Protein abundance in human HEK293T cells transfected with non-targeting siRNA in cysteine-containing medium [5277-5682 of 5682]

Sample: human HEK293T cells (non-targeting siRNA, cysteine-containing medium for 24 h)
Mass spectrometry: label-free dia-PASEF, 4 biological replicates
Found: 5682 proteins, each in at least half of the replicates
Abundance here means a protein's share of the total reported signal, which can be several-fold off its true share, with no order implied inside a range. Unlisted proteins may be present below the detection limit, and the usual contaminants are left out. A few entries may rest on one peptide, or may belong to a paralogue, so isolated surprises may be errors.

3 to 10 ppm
ABCC4 (ATP-binding cassette sub-family C member 4)
ACACA (Acetyl-CoA carboxylase 1)
ACAD9 (Complex I assembly factor ACAD9, mitochondrial)
ACP6 (Lysophosphatidic acid phosphatase type 6)
AGTPBP1 (Cytosolic carboxypeptidase 1)
AK3 (GTP:AMP phosphotransferase AK3, mitochondrial)
AKT1 (RAC-alpha serine/threonine-protein kinase)
ALDH3A2 (Aldehyde dehydrogenase family 3 member A2)
ALDH6A1 (Methylmalonate-semialdehyde/malonate-semialdehyde dehydrogenase [acylating], mitochondrial)
ALKBH2 (DNA oxidative demethylase ALKBH2)
ANAPC1 (Anaphase-promoting complex subunit 1)
APLF (Aprataxin and PNK-like factor)
ARL13B (ADP-ribosylation factor-like protein 13B)
ARRB1 (Beta-arrestin-1)
ATG4C (Cysteine protease ATG4C)
ATP5PB (ATP synthase peripheral stalk subunit b, mitochondrial)
ATPAF1 (ATP synthase mitochondrial F1 complex assembly factor 1)
ATRN (Attractin)
AUNIP (Aurora kinase A- and ninein-interacting protein)
BRME1 (Break repair meiotic recombinase recruitment factor 1)
BRPF1 (Peregrin)
C6orf120 (UPF0669 protein C6orf120)
CAMKK1 (Calcium/calmodulin-dependent protein kinase kinase 1)
CAMKK2 (Calcium/calmodulin-dependent protein kinase kinase 2)
CAP2 (Adenylyl cyclase-associated protein 2)
CCDC51 (Mitochondrial potassium channel)
CCDC88C (Protein Daple)
CDC23 (Cell division cycle protein 23 homolog)
CDC37L1 (Hsp90 co-chaperone Cdc37-like 1)
CDK16 (Cyclin-dependent kinase 16)
CDKAL1 (Threonylcarbamoyladenosine tRNA methylthiotransferase)
CDKN2D (Cyclin-dependent kinase 4 inhibitor D)
CDS2 (Phosphatidate cytidylyltransferase 2)
CENPP (Centromere protein P)
CNTLN (Centlein)
COBL (Protein cordon-bleu)
COMMD7 (COMM domain-containing protein 7)
CPEB4 (Cytoplasmic polyadenylation element-binding protein 4)
CUL4A (Cullin-4A)
CYB5R1 (NADH-cytochrome b5 reductase 1)
CYP51A1 (Lanosterol 14-alpha demethylase)
DCAF10 (DDB1- and CUL4-associated factor 10)
ECD (Protein ecdysoneless homolog)
EME1 (Structure-specific endonuclease subunit EME1)
ERBB2 (Receptor tyrosine-protein kinase erbB-2)
ERLEC1 (Endoplasmic reticulum lectin 1)
ESYT2 (Extended synaptotagmin-2)
FAM200B (Protein FAM200B)
FAM234A (Protein FAM234A)
FAM53B (Protein FAM53B)
FLAD1 (FAD synthase)
FN3KRP (Ketosamine-3-kinase)
FOXN3 (Forkhead box protein N3)
FZD2/FZD7 (Frizzled-2)
GLE1 (mRNA export factor GLE1)
GNG2 (Guanine nucleotide-binding protein G(I)/G(S)/G(O) subunit gamma-2)
GNG7 (Guanine nucleotide-binding protein G(I)/G(S)/G(O) subunit gamma-7)
GOLPH3 (Golgi phosphoprotein 3)
GRB10 (Growth factor receptor-bound protein 10)
HACL1 (2-hydroxyacyl-CoA lyase 1)
HEATR6 (HEAT repeat-containing protein 6)
HOMEZ (Homeobox and leucine zipper protein Homez)
IDH3G (Isocitrate dehydrogenase [NAD] subunit gamma, mitochondrial)
IFFO1/IFFO2 (Non-homologous end joining factor IFFO1)
IFNGR1 (Interferon gamma receptor 1)
IFT46 (Intraflagellar transport protein 46 homolog)
INPP1 (Inositol polyphosphate 1-phosphatase)
INTS1 (Integrator complex subunit 1)
INTS5 (Integrator complex subunit 5)
ITGA4 (Integrin alpha-4)
ITGA8 (Integrin alpha-8)
ITM2B (Integral membrane protein 2B)
JAKMIP1 (Janus kinase and microtubule-interacting protein 1)
KCTD20 (BTB/POZ domain-containing protein KCTD20)
KEAP1 (Kelch-like ECH-associated protein 1)
KIF13B (Kinesin-like protein KIF13B)
KIF3B (Kinesin-like protein KIF3B)
KLHDC4 (Kelch domain-containing protein 4)
LBHD1 (LBH domain-containing protein 1)
LMAN2L (VIP36-like protein)
LRRC20 (Leucine-rich repeat-containing protein 20)
LRRC57 (Leucine-rich repeat-containing protein 57)
MBD6 (Methyl-CpG-binding domain protein 6)
MDP1 (Magnesium-dependent phosphatase 1)
MED25 (Mediator of RNA polymerase II transcription subunit 25)
MEIS2 (Homeobox protein Meis2)
MEX3D (RNA-binding protein MEX3D)
MGST1 (Microsomal glutathione S-transferase 1)
MOCS2 (Molybdopterin synthase catalytic subunit)
MRPS5 (Small ribosomal subunit protein uS5m)
MRPS7 (Small ribosomal subunit protein uS7m)
MRPS9 (Small ribosomal subunit protein uS9m)
MSRA (Mitochondrial peptide methionine sulfoxide reductase)
MT1F (Metallothionein-1F)
MTX1 (Metaxin-1)
MYCBP2 (E3 ubiquitin-protein ligase MYCBP2)
MYO1C (Unconventional myosin-Ic)
N4BP2 (NEDD4-binding protein 2)
NAA35 (N-alpha-acetyltransferase 35, NatC auxiliary subunit)
NCAPG2 (Condensin-2 complex subunit G2)
NCR3LG1 (Natural cytotoxicity triggering receptor 3 ligand 1)
NDUFA12 (NADH dehydrogenase [ubiquinone] 1 alpha subcomplex subunit 12)
NFATC4 (Nuclear factor of activated T-cells, cytoplasmic 4)
NFS1 (Cysteine desulfurase)
NMNAT1 (Nicotinamide/nicotinic acid mononucleotide adenylyltransferase 1)
NNT (NAD(P) transhydrogenase, mitochondrial)
NR2C2AP (Nuclear receptor 2C2-associated protein)
NUP210 (Nuclear pore membrane glycoprotein 210)
OARD1 (ADP-ribose glycohydrolase OARD1)
OCC1 (Overexpressed in colon carcinoma 1 protein)
OGDH (2-oxoglutarate dehydrogenase complex component E1)
OSBPL6 (Oxysterol-binding protein-related protein 6)
OSBPL8 (Oxysterol-binding protein-related protein 8)
PACC1 (Proton-activated chloride channel)
PEX1 (Peroxisomal ATPase PEX1)
PIK3R4 (Phosphoinositide 3-kinase regulatory subunit 4)
PKD2 (Polycystin-2)
PLCL2 (Inactive phospholipase C-like protein 2)
PLK1 (Serine/threonine-protein kinase PLK1)
POLR3H (DNA-directed RNA polymerase III subunit RPC8)
PRMT9 (Protein arginine N-methyltransferase 9)
PROSER3 (Proline and serine-rich protein 3)
PRR5 (Proline-rich protein 5)
PRUNE1 (Exopolyphosphatase PRUNE1)
PSME4 (Proteasome activator complex subunit 4)
PSTPIP2 (Proline-serine-threonine phosphatase-interacting protein 2)
PTCD3 (Small ribosomal subunit protein mS39)
RAB12 (Ras-related protein Rab-12)
RAC3 (Ras-related C3 botulinum toxin substrate 3)
RADX (RPA-related protein RADX)
RC3H1 (Roquin-1)
RCL1 (RNA 3'-terminal phosphate cyclase-like protein)
RDH13 (Retinol dehydrogenase 13)
RETREG2 (Reticulophagy regulator 2)
RNF41 (E3 ubiquitin-protein ligase NRDP1)
RPTOR (Regulatory-associated protein of mTOR)
RPUSD2 (Pseudouridylate synthase RPUSD2)
SAC3D1 (SAC3 domain-containing protein 1)
SAMD4B (Protein Smaug homolog 2)
SCARB1 (Scavenger receptor class B member 1)
SELENOI (Ethanolaminephosphotransferase 1)
SENP2 (Sentrin-specific protease 2)
SENP7 (Sentrin-specific protease 7)
SH2B1 (SH2B adapter protein 1)
SIRT5 (NAD-dependent protein deacylase sirtuin-5, mitochondrial)
SLC18B1 (MFS-type transporter SLC18B1)
SLC1A3 (Excitatory amino acid transporter 1)
SLC25A46 (Mitochondrial outer membrane protein SLC25A46)
SLC29A1 (Equilibrative nucleoside transporter 1)
SLC39A1 (Zinc transporter ZIP1)
SNX24 (Sorting nexin-24)
SPARC (SPARC)
STK11IP (Serine/threonine-protein kinase 11-interacting protein)
STK25 (Serine/threonine-protein kinase 25)
STK32C (Serine/threonine-protein kinase 32C)
STK38 (Serine/threonine-protein kinase 38)
SYBU (Syntabulin)
SYNE1 (Nesprin-1)
TAF6L (TAF6-like RNA polymerase II p300/CBP-associated factor-associated factor 65 kDa subunit 6L)
TDRKH (Tudor and KH domain-containing protein)
TESMIN (Tesmin)
TGFB1I1 (Transforming growth factor beta-1-induced transcript 1 protein)
THAP1 (THAP domain-containing protein 1)
TIAM1 (Rho guanine nucleotide exchange factor TIAM1)
TMEM258 (Dolichyl-diphosphooligosaccharide--protein glycosyltransferase subunit TMEM258)
TMX3 (Protein disulfide-isomerase TMX3)
TNFRSF10B (Tumor necrosis factor receptor superfamily member 10B)
TRAF6 (TNF receptor-associated factor 6)
TSEN54 (tRNA-splicing endonuclease subunit Sen54)
TTC27 (Tetratricopeptide repeat protein 27)
UBALD2 (UBA-like domain-containing protein 2)
UBIAD1 (UbiA prenyltransferase domain-containing protein 1)
UNCX (Homeobox protein unc-4 homolog)
UNKL (Putative E3 ubiquitin-protein ligase UNKL)
USE1 (Vesicle transport protein USE1)
USP13 (Ubiquitin carboxyl-terminal hydrolase 13)
VAMP8 (Vesicle-associated membrane protein 8)
VKORC1L1 (Vitamin K epoxide reductase complex subunit 1-like protein 1)
VPS51 (Vacuolar protein sorting-associated protein 51 homolog)
WDCP (WD repeat and coiled-coil-containing protein)
WDR11 (WD repeat-containing protein 11)
WDR45 (WD repeat domain phosphoinositide-interacting protein 4)
WDR54 (WD repeat-containing protein 54)
WIPF3 (WAS/WASL-interacting protein family member 3)
XYLB (Xylulose kinase)
ZBTB1 (Zinc finger and BTB domain-containing protein 1)
ZIM2 (Zinc finger imprinted 2)
ZKSCAN3 (Zinc finger protein with KRAB and SCAN domains 3)
ZNF189 (Zinc finger protein 189)
ZNF217 (Zinc finger protein 217)
ZNF263 (Zinc finger protein 263)
ZNF3 (Zinc finger protein 3)
ZNF536 (Zinc finger protein 536)
ZNF581 (Zinc finger protein 581)
ZNF608 (Zinc finger protein 608)

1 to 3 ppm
ABCD3 (ATP-binding cassette sub-family D member 3)
ABT1 (Activator of basal transcription 1)
ACAA1 (3-ketoacyl-CoA thiolase, peroxisomal)
ACSL1 (Long-chain-fatty-acid--CoA ligase 1)
ADGRL3 (Adhesion G protein-coupled receptor L3)
AGPS (Alkyldihydroxyacetonephosphate synthase, peroxisomal)
ALDH5A1 (Succinate-semialdehyde dehydrogenase, mitochondrial)
ANAPC5 (Anaphase-promoting complex subunit 5)
ANKZF1 (tRNA endonuclease ANKZF1)
ANTXR1 (Anthrax toxin receptor 1)
ARAF (Serine/threonine-protein kinase A-Raf)
ARFGEF2 (Brefeldin A-inhibited guanine nucleotide-exchange protein 2)
ARG2 (Arginase-2, mitochondrial)
ARHGAP39 (Rho GTPase-activating protein 39)
ARL5B (ADP-ribosylation factor-like protein 5B)
ASL (Argininosuccinate lyase)
ASMTL (Probable bifunctional dTTP/UTP pyrophosphatase/methyltransferase protein)
ATG4A (Cysteine protease ATG4A)
ATP6V1D (V-type proton ATPase subunit D)
BCAP29 (B-cell receptor-associated protein 29)
BCL2L11 (Bcl-2-like protein 11)
BRI3BP (BRI3-binding protein)
BTD (Biotinidase)
C22orf39 (Synaptic plasticity regulator PANTS)
C2CD5 (C2 domain-containing protein 5)
CAND2 (Cullin-associated NEDD8-dissociated protein 2)
CCSAP (Centriole, cilia and spindle-associated protein)
CCZ1B/CCZ1 (Vacuolar fusion protein CCZ1 homolog B)
CD109 (CD109 antigen)
CDK7 (Cyclin-dependent kinase 7)
CEP63 (Centrosomal protein of 63 kDa)
CLN5 (Bis(monoacylglycero)phosphate synthase CLN5)
CLPTM1L (Lipid scramblase CLPTM1L)
CNNM3 (Metal transporter CNNM3)
CNNM4 (Metal transporter CNNM4)
CNOT6L (CCR4-NOT transcription complex subunit 6-like)
CNTN1 (Contactin-1)
COL5A2 (Collagen alpha-2(V) chain)
COLEC12 (Collectin-12)
CRADD (Death domain-containing protein CRADD)
CSNK1G3/CSNK1G2 (Casein kinase I isoform gamma-3)
CTIF (CBP80/20-dependent translation initiation factor)
DCUN1D1 (DCN1-like protein 1)
DDB2 (DNA damage-binding protein 2)
DDX11/DDX11L8 (ATP-dependent DNA helicase DDX11)
DENND10/DENND10P1 (DENN domain-containing protein 10)
DHCR24 (Delta(24)-sterol reductase)
DIXDC1 (Dixin)
DPH1 (2-(3-amino-3-carboxypropyl)histidine synthase subunit 1)
DYNC2LI1 (Cytoplasmic dynein 2 light intermediate chain 1)
E2F6 (Transcription factor E2F6)
EBF3 (Transcription factor COE3)
ELMO2 (Engulfment and cell motility protein 2)
ELP3 (Elongator complex protein 3)
ERAL1 (GTPase Era, mitochondrial)
ERCC4 (DNA repair endonuclease XPF)
ERO1B (ERO1-like protein beta)
FABP6 (Gastrotropin)
FBXL15 (F-box/LRR-repeat protein 15)
FCF1 (rRNA-processing protein FCF1 homolog)
FCHSD1 (F-BAR and double SH3 domains protein 1)
FHIP2A (FHF complex subunit HOOK interacting protein 2A)
FOXP4 (Forkhead box protein P4)
FRAT2 (GSK-3-binding protein FRAT2)
GATAD1 (GATA zinc finger domain-containing protein 1)
GDAP2 (Ganglioside-induced differentiation-associated protein 2)
GHDC (GH3 domain-containing protein)
GRK2/GRK3 (Beta-adrenergic receptor kinase 1)
HDAC3 (Histone deacetylase 3)
HECTD3 (E3 ubiquitin-protein ligase HECTD3)
HIVEP1 (Zinc finger protein 40)
HLA-DRB1/HLA-DPB1 (HLA class II histocompatibility antigen, DRB1 beta chain)
ICOSLG (ICOS ligand)
ITGB5 (Integrin beta-5)
KATNB1 (Katanin p80 WD40 repeat-containing subunit B1)
KDM4A (Lysine-specific demethylase 4A)
KIAA1549 (UPF0606 protein KIAA1549)
KIFAP3 (Kinesin-associated protein 3)
KRTCAP2 (Dolichyl-diphosphooligosaccharide--protein glycosyltransferase subunit KCP2)
LIMCH1 (LIM and calponin homology domains-containing protein 1)
LPCAT1 (Lysophosphatidylcholine acyltransferase 1)
LPIN1 (Phosphatidate phosphatase LPIN1)
MAEA (E3 ubiquitin-protein transferase MAEA)
MAK16 (Protein MAK16 homolog)
MAP4K3 (Mitogen-activated protein kinase kinase kinase kinase 3)
MCRS1 (Microspherule protein 1)
METTL13 (eEF1A lysine and N-terminal methyltransferase)
METTL5 (rRNA N(6)-adenosine-methyltransferase METTL5)
MIER2 (Mesoderm induction early response protein 2)
MITF (Microphthalmia-associated transcription factor)
MLLT6 (Protein AF-17)
MRPL20 (Large ribosomal subunit protein bL20m)
MRPL23 (Large ribosomal subunit protein uL23m)
MRPL38 (Large ribosomal subunit protein mL38)
MRPL45 (Large ribosomal subunit protein mL45)
MRPS10 (Small ribosomal subunit protein uS10m)
MSL2 (E3 ubiquitin-protein ligase MSL2)
MTCL3 (Microtubule cross-linking factor 3)
MTHFR (Methylenetetrahydrofolate reductase (NADPH))
NAA40 (N-alpha-acetyltransferase 40)
NAB1 (NGFI-A-binding protein 1)
NACA2 (Nascent polypeptide-associated complex subunit alpha-2)
NANP (N-acylneuraminate-9-phosphatase)
NDUFV1 (NADH dehydrogenase [ubiquinone] flavoprotein 1, mitochondrial)
NIPSNAP3A (Protein NipSnap homolog 3A)
NOL9 (Polynucleotide 5'-hydroxyl-kinase NOL9)
NUP210L (Nuclear pore membrane glycoprotein 210-like)
ORC5 (Origin recognition complex subunit 5)
OSBPL2 (Oxysterol-binding protein-related protein 2)
OXA1L (Mitochondrial inner membrane protein OXA1L)
PCMTD2 (Protein-L-isoaspartate O-methyltransferase domain-containing protein 2)
PHF20L1 (PHD finger protein 20-like protein 1)
PHKG2 (Phosphorylase b kinase gamma catalytic chain, liver/testis isoform)
PI4KA (Phosphatidylinositol 4-kinase alpha)
PIGK (GPI-anchor transamidase)
PIGS (GPI-anchor transamidase component PIGS)
PIK3C3 (Phosphatidylinositol 3-kinase catalytic subunit type 3)
POGLUT2 (Protein O-glucosyltransferase 2)
POLI (DNA polymerase iota)
PPP3CB (Serine/threonine-protein phosphatase 2B catalytic subunit beta isoform)
PRKD2/PRKD1 (Serine/threonine-protein kinase D2)
PTPN14 (Tyrosine-protein phosphatase non-receptor type 14)
PUM3 (Pumilio homolog 3)
PUS7L (Pseudouridylate synthase PUS7L)
RAB3IP (Rab-3A-interacting protein)
RAPGEF2 (Rap guanine nucleotide exchange factor 2)
RASA1 (Ras GTPase-activating protein 1)
RBPMS2 (RNA-binding protein with multiple splicing 2)
RCCD1 (RCC1 domain-containing protein 1)
REEP6 (Receptor expression-enhancing protein 6)
RGPD5 (RANBP2-like and GRIP domain-containing protein 5/6)
RHOG (Rho-related GTP-binding protein RhoG)
RNASEL (2-5A-dependent ribonuclease)
RNF115 (E3 ubiquitin-protein ligase RNF115)
RNGTT (mRNA-capping enzyme)
RNPEPL1 (Aminopeptidase RNPEPL1)
RPS6KA5 (Ribosomal protein S6 kinase alpha-5)
SATB1 (DNA-binding protein SATB1)
SEPTIN10 (Septin-10)
SIN3B (Paired amphipathic helix protein Sin3b)
SIX5 (Homeobox protein SIX5)
SKA1 (SKA complex subunit 1)
SLC38A9 (Neutral amino acid transporter 9)
SLC7A6 (Y+L amino acid transporter 2)
SMPD4 (Sphingomyelin phosphodiesterase 4)
SNUPN (Snurportin-1)
SNX22 (Sorting nexin-22)
SOWAHC (Ankyrin repeat domain-containing protein SOWAHC)
STEAP3 (Metalloreductase STEAP3)
SUPT20H (Transcription factor SPT20 homolog)
TADA2B (Transcriptional adapter 2-beta)
TAF1 (Transcription initiation factor TFIID subunit 1)
TAF1C (TATA box-binding protein-associated factor RNA polymerase I subunit C)
TAOK1 (Serine/threonine-protein kinase TAO1)
TARS2 (Threonine--tRNA ligase, mitochondrial)
TBKBP1 (TANK-binding kinase 1-binding protein 1)
TCP11L1 (T-complex protein 11-like protein 1)
TET1 (Methylcytosine dioxygenase TET1)
TIMP1 (Metalloproteinase inhibitor 1)
TMEM165 (Putative divalent cation/proton antiporter TMEM165)
TMEM205 (Transmembrane protein 205)
TMEM63A (Mechanosensitive cation channel TMEM63A)
TMTC3 (Protein O-mannosyl-transferase TMTC3)
TMX4 (Thioredoxin-related transmembrane protein 4)
TP53I11 (Tumor protein p53-inducible protein 11)
TRIM71 (E3 ubiquitin-protein ligase TRIM71)
TRRAP (Transformation/transcription domain-associated protein)
TSR3 (18S rRNA aminocarboxypropyltransferase)
TTC38 (Tetratricopeptide repeat protein 38)
TUBGCP3 (Gamma-tubulin complex component 3)
UBR2 (E3 ubiquitin-protein ligase UBR2)
USP53 (Ubiquitin carboxyl-terminal hydrolase 53)
UTP15 (U3 small nucleolar RNA-associated protein 15 homolog)
VPS33B (Vacuolar protein sorting-associated protein 33B)
WDR13 (WD repeat-containing protein 13)
WLS (Protein wntless homolog)
YEATS2 (YEATS domain-containing protein 2)
YIF1B (Protein YIF1B)
ZNF131 (Zinc finger protein 131)
ZNF391 (Zinc finger protein 391)
ZNF397 (Zinc finger protein 397)
ZNF594 (Zinc finger protein 594)
ZNF618 (Zinc finger protein 618)
ZNF696 (Zinc finger protein 696)
ZNF777 (Zinc finger protein 777)
ZNHIT1 (Zinc finger HIT domain-containing protein 1)
ZRSR2P1 (U2 small nuclear ribonucleoprotein auxiliary factor 35 kDa subunit-related protein 1)
ZSCAN21 (Zinc finger and SCAN domain-containing protein 21)

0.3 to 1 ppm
ADGRL1 (Adhesion G protein-coupled receptor L1)
ALKBH3 (Alpha-ketoglutarate-dependent dioxygenase alkB homolog 3)
ATF4 (Cyclic AMP-dependent transcription factor ATF-4)
BTBD2 (BTB/POZ domain-containing protein 2)
CSNK1A1 (Casein kinase I isoform alpha)
EMC3 (ER membrane protein complex subunit 3)
GALE (UDP-glucose 4-epimerase)
MORC4 (MORC family CW-type zinc finger protein 4)
MRPL19 (Large ribosomal subunit protein bL19m)
PHLPP1 (PH domain leucine-rich repeat-containing protein phosphatase 1)
POMK (Protein O-mannose kinase)
PPP2R5E (Serine/threonine-protein phosphatase 2A 56 kDa regulatory subunit epsilon isoform)
RABL2A/RABL2B (Rab-like protein 2A)
RAD9A (Cell cycle checkpoint control protein RAD9A)
RAP2A (Ras-related protein Rap-2a)
SMAD1/SMAD5 (Mothers against decapentaplegic homolog 1)
SMIM11 (Small integral membrane protein 11)
TGFBR1 (TGF-beta receptor type-1)
TMBIM6 (Bax inhibitor 1)
TTI1 (TELO2-interacting protein 1 homolog)
VPS33A (Vacuolar protein sorting-associated protein 33A)
ZNF219 (Zinc finger protein 219)

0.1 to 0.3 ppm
MRPL44 (Large ribosomal subunit protein mL44)